# Bos taurus COX4I1 (Cytochrome c oxidase subunit 4 isoform 1, mitochondrial)

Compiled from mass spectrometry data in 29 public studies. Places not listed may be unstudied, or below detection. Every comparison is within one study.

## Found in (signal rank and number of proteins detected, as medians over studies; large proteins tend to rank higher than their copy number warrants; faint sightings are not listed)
sperm	no. 46 of 1700 (3 studies, 46 to 73)
soft palate epithelial cells (Bos taurus with Foot-and-mouth disease virus)	no. 150 of 2400 (1 study)
cumulus cells	no. 170 of 2100 (1 study)
myoblasts	no. 290 of 4800 (1 study)
longissimus thoracis muscle	no. 140 of 600 (1 study)
kidney	no. 450 of 5200 (1 study)
cerebral cortex	no. 250 of 1200 (1 study)
arcuate nucleus	no. 480 of 4300 (1 study)
testis	no. 530 of 4400 (1 study)
anterior pituitary	no. 540 of 3800 (1 study)
skeletal muscle	no. 210 of 580 (2 studies, 110 to 320)
corpus luteum	no. 380 of 1700 (1 study)
MDBK cells (Bos taurus with Caprine alphaherpesvirus 1)	no. 520 of 3100 (1 study)
endometrial epithelial cells	no. 400 of 1700 (1 study)
blastocyst	no. 470 of 2200 (2 studies, 440 to 490)
MDBK cells	no. 600 of 3100 (1 study)
4-6 cell embryo	no. 440 of 1600 (1 study)
8-12 cell embryo	no. 490 of 1600 (1 study)
rumen epithelium	no. 690 of 3000 (1 study)
liver	no. 380 of 720 (1 study)
embryo	no. 610 of 1700 (1 study)
milk somatic cells	no. 600 of 1500 (1 study)
rumen wall	no. 370 of 560 (1 study)
granulosa cells	no. 1500 of 4100 (1 study)

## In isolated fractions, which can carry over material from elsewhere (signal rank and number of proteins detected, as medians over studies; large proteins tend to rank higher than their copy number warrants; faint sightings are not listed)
heart, mitochondria	no. 17 of 3500 (1 study)
retinal rod outer segment discs, membranes	no. 22 of 380 (1 study)
rod outer segments, membranes	no. 120 of 2900 (1 study)
liver, membranes	no. 86 of 1000 (1 study)
oviduct, decellularized extracellular matrix	no. 330 of 2500 (1 study)
ovarian medulla, decellularized extracellular matrix	no. 530 of 2200 (1 study)
endometrium, decellularized extracellular matrix	no. 530 of 1900 (1 study)
ovarian cortex, decellularized extracellular matrix	no. 520 of 1900 (1 study)

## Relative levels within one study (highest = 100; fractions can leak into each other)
oviduct decellularized extracellular matrix 100, ovarian cortex decellularized extracellular matrix 56, ovarian medulla decellularized extracellular matrix 56, endometrium decellularized extracellular matrix 49

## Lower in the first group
corpus luteum of German Fleckvieh dairy cows; pregnancy month >7 vs month 1-2: 1.9-fold (n=8)

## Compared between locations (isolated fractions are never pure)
Bos taurus decellularized extracellular matrix; endometrium vs oviduct: 1.8-fold lower (n=10)